dusp12 (Dual specificity protein phosphatase 12), Danio rerio

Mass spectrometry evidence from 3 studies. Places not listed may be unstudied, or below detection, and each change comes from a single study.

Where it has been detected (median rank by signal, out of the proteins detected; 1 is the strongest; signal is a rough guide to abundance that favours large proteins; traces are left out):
larval trunk  no. 900 of 6800 (1 study)
embryo  no. 2000 of 3800 (1 study)
PAC2 cells  no. 4300 of 6400 (1 study)

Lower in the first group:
day 14 (stationary phase) vs day 8 (exponential phase) [zebrafish PAC2 embryonic cell line cultured cells]: 1.6× (n=4)
day 28 (late stationary phase) vs day 4 (early exponential phase) [zebrafish PAC2 embryonic cell line cultured cells]: 2.1× (n=3)
day 18 (early stationary phase) vs day 7 (mid-exponential phase) [zebrafish PAC2 embryonic cell line cultured cells]: 2.1× (n=3)